## Mus musculus Membrane-spanning 4-domains subfamily A member 6B (Ms4a6b)

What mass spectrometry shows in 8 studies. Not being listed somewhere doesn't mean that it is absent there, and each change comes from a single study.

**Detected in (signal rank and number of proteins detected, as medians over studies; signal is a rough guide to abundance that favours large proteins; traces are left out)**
- CD4+ T cells  #3800 of 6100 (3 studies, 3200 to 4500)

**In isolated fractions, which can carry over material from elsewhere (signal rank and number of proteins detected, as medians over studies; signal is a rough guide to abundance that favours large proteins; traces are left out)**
- T-cell blasts, exosomes  #340 of 3100 (1 study)
- T-cell blasts, T-cell immunological synaptosomes  #620 of 3300 (1 study)

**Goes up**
- splenic CD23+ B cells from mice, purified and stimulated in vitro | TLR9 ligand added vs none, in wild-type B cells stimulated with anti-IgM and anti-CD40 | 4.1x (n=4)
- splenic CD23+ B cells from mice, purified and stimulated in vitro | TLR9 ligand added vs none, in Rock1 knockout B cells stimulated with anti-IgM and anti-CD40 | 3x (n=4)
- membrane fraction of bone marrow cells from INR leukemic mice co-cultured with bone marrow endothelial cells | Compound 27 Elovl1 inhibitor (7 days) vs vehicle | 3.2x (n=3)
- bone marrow-derived macrophages differentiated in vitro with M-CSF from C57BL/6J mice | LPS (10 ng/ml, 24 h) vs untreated | 5.1x (n=4)
- macrophages differentiated in culture from mouse Hoxb8 progenitors with M-CSF | LPS (100 ng/ml, 24 h) vs untrained | quantified only in LPS (n=4)
- macrophages differentiated in culture from mouse Hoxb8 progenitors with M-CSF | poly(I:C) (10 µg/ml, 24 h) vs untrained | quantified only in poly(I:C) (n=4)

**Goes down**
- membrane fraction of bone marrow cells from INR leukemic mice cultured ex vivo | methyl beta-cyclodextrin (24 h) vs vehicle | 1.6x (n=3)
- primary CD4+ T cells from mice transduced with an empty vector | CD3/CD28 activation for 48 h vs non-stimulated, empty vector | 2.6x (n=4)

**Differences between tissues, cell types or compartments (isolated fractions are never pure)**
- Mus musculus T-cell blasts | TIS vs parental cell lysate | quantified only in CD4 TIS (n=3)
- Mus musculus T-cell blasts | exosomes vs parental cell lysate | quantified only in CD4 exosomes (n=3)
- Mus musculus T-cell blasts | TIS vs parental cell lysate | 63x higher (n=3)
- Mus musculus T-cell blasts | exosomes vs parental cell lysate | 170x higher (n=3)